Sus scrofa PHIP (Pleckstrin homology domain interacting protein) [A0A4X1V1R4]

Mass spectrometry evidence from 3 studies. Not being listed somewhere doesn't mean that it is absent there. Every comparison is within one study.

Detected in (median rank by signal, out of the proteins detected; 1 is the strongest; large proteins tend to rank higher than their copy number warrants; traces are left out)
  granulosa cells [no. 1600 of 4300 (1 study)]
  pancreatic ductal organoids [no. 4700 of 8300 (1 study)]
  pancreas [no. 4100 of 6000 (1 study)]